dph2 (2-(3-amino-3-carboxypropyl)histidine synthase subunit 2), Schizosaccharomyces pombe

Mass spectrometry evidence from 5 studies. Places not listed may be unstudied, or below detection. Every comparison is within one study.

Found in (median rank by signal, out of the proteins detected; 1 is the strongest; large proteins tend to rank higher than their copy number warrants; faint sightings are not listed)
- cultured cells — #1600 of 2400 (3 studies, 1600 to 1800)

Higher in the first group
- fission yeast p41-nmt1:slp1 cells grown in EMM | thiamine (5 h, slp1 repression) vs 0 h | 1.5x (n=4)
- fission yeast p41-nmt1:slp1 cells grown in EMM | thiamine (6 h, slp1 repression) vs 0 h | 1.6x (n=4)

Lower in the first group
- Schizosaccharomyces pombe whole-cell lysates | phosphate-free medium for 4 h vs before starvation | 1.3x
- Schizosaccharomyces pombe whole-cell lysates | phosphate-free medium for 8 h vs before starvation | 1.5x
- Schizosaccharomyces pombe whole-cell lysates | phosphate-free medium for 12 h vs before starvation | 1.5x
- Schizosaccharomyces pombe whole-cell lysates | phosphate-free medium for 24 h vs before starvation | 1.8x
- culture medium of Schizosaccharomyces pombe cells grown in defined synthetic medium for 12 h | phosphate starvation for 12 h vs phosphate-replete medium | 1.7x (n=3)